## Proteins co-purifying with FLAG-tagged MRG15 versus empty vector in unirradiated human U2OS cells

MRG15 (MORF4L1) is a chromodomain protein that reads methylated histone H3 lysine 36. It belongs to several chromatin-modifying complexes, including the NuA4 acetyltransferase complex, and activates the histone methyltransferase ASH1L. N-terminally FLAG-tagged wild-type MRG15 or an empty vector was expressed in U2OS osteosarcoma cells, and anti-FLAG immunoprecipitates were eluted with FLAG peptide. This comparison is without UV irradiation, so it reflects baseline interaction partners.

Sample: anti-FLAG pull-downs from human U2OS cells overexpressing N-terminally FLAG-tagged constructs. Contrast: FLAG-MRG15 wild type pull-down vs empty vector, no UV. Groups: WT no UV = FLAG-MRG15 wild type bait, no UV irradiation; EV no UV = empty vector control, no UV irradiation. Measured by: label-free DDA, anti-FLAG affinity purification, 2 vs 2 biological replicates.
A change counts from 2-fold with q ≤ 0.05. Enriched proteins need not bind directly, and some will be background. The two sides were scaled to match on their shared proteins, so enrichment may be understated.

Of 1021 proteins compared, 56 were enriched.

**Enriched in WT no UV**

| Gene name | Description | Factor | Consistent replicates | q |
| --- | --- | --- | --- | --- |
| HUWE1 | E3 ubiquitin-protein ligase HUWE1 | 180-fold | 2/2 | 0.004 |
| DCAF8L2 | DDB1- and CUL4-associated factor 8-like protein 2 | 120-fold | 2/2 | 0.002 |
| SMN1 | Survival motor neuron protein | 49-fold | 2/2 | 0.04 |
| KPNA4 | Importin subunit alpha-3 | 33-fold | 2/2 | 0.02 |
| PPM1G | Protein phosphatase 1G | 19-fold | 2/2 | 0.03 |
| SGPL1 | Sphingosine-1-phosphate lyase 1 | 18-fold | 2/2 | 0.02 |
| UBR5 | E3 ubiquitin-protein ligase UBR5 | 16-fold | 2/2 | 0.03 |
| ANP32B | Acidic leucine-rich nuclear phosphoprotein 32 family member B | 15-fold | 2/2 | 0.02 |
| MAGEC1 | Melanoma-associated antigen C1 | 12-fold | 2/2 | 0.02 |
| KPNA1 | Importin subunit alpha-5 | 12-fold | 2/2 | 0.02 |
| CALU | Calumenin | 12-fold | 2/2 | 0.03 |
| GEMIN4 | Gem-associated protein 4 | 10-fold | 2/2 | 0.03 |
| KPNA3 | Importin subunit alpha-4 | 10-fold | 2/2 | 0.03 |
| SUPT6H | Transcription elongation factor SPT6 | 9-fold | 2/2 | 0.04 |
| DCAF1 | DDB1- and CUL4-associated factor 1 | 8.8-fold | 2/2 | 0.03 |
| CDC16 | Cell division cycle protein 16 homolog | 8.4-fold | 2/2 | 0.03 |
| PPP2R1A | Serine/threonine-protein phosphatase 2A 65 kDa regulatory subunit A alpha isoform | 8.4-fold | 2/2 | 0.03 |
| CSNK2A1/CSNK2A3 | Casein kinase II subunit alpha | 8.3-fold | 2/2 | 0.04 |
| MRPS10 | Small ribosomal subunit protein uS10m | 7.8-fold | 2/2 | 0.03 |
| NAP1L4 | Nucleosome assembly protein 1-like 4 | 7.4-fold | 2/2 | 0.03 |
| H2AX | Histone H2AX | 6.8-fold | 2/2 | 0.03 |
| NPLOC4 | Nuclear protein localization protein 4 homolog | 6.6-fold | 2/2 | 0.03 |
| PCM1 | Pericentriolar material 1 protein | 6.6-fold | 2/2 | 0.03 |
| DHRS2 | Dehydrogenase/reductase SDR family member 2, mitochondrial | 6.5-fold | 2/2 | 0.03 |
| BOP1 | Ribosome biogenesis protein BOP1 | 6.1-fold | 2/2 | 0.03 |
| DDB1 | DNA damage-binding protein 1 | 6-fold | 2/2 | 0.02 |
| HNRNPH2 | Heterogeneous nuclear ribonucleoprotein H2 | 6-fold | 2/2 | 0.05 |
| CDC73 | Parafibromin | 6-fold | 2/2 | 0.04 |
| DST | Dystonin | 5.6-fold | 2/2 | 0.05 |
| KPNA2 | Importin subunit alpha-1 | 5.1-fold | 2/2 | 0.02 |
| MRPS25 | Small ribosomal subunit protein mS25 | 4.8-fold | 2/2 | 0.03 |
| MRPS16 | Small ribosomal subunit protein bS16m | 4.8-fold | 2/2 | 0.04 |
| SRP68 | Signal recognition particle subunit SRP68 | 4.7-fold | 2/2 | 0.05 |
| MRPS22 | Small ribosomal subunit protein mS22 | 4.3-fold | 2/2 | 0.03 |
| TUBA4A | Tubulin alpha-4A chain | 4.2-fold | 2/2 | 0.03 |
| MRPS27 | Small ribosomal subunit protein mS27 | 3.5-fold | 2/2 | 0.05 |
| TAB1 | TGF-beta-activated kinase 1 and MAP3K7-binding protein 1 | 3-fold | 2/2 | 0.05 |

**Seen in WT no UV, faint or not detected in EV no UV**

| Gene | Description | Replicates detected |
| --- | --- | --- |
| MRFAP1 | MORF4 family-associated protein 1 | 2/2 |
| HTATSF1 | 17S U2 SnRNP complex component HTATSF1 | 2/2 |
| HEXIM1 | Protein HEXIM1 | 2/2 |
| GATAD1 | GATA zinc finger domain-containing protein 1 | 2/2 |
| GEMIN6 | Gem-associated protein 6 | 2/2 |
| GEMIN2 | Gem-associated protein 2 | 2/2 |
| MRPS6 | Small ribosomal subunit protein bS6m | 2/2 |
| BRD8 | Bromodomain-containing protein 8 | 2/2 |
| CARS2 | Probable cysteine--tRNA ligase, mitochondrial | 2/2 |
| MLLT11 | Protein AF1q | 2/2 |
| UBXN7 | UBX domain-containing protein 7 | 2/2 |
| DPY30 | Protein dpy-30 homolog | 2/2 |
| LEO1 | RNA polymerase-associated protein LEO1 | 2/2 |
| SEC61A1 | Protein transport protein Sec61 subunit alpha isoform 1 | 2/2 |
| MRPL52 | Large ribosomal subunit protein mL52 | 2/2 |
| ANAPC16 | Anaphase-promoting complex subunit 16 | 2/2 |
| GEMIN7 | Gem-associated protein 7 | 2/2 |
| ZNF316 | Zinc finger protein 316 | 2/2 |
| MRPL22 | Large ribosomal subunit protein uL22m | 2/2 |

Several proteins known to bind MRG15 are enriched, including MRFAP1, BRD8 and GATAD1, along with HTATSF1, DDB1 and the DCAF1 substrate receptor of cullin-4 ubiquitin ligases. The SMN complex (SMN1 with GEMIN2, GEMIN4 and GEMIN6) and several importin-alpha subunits also co-purify.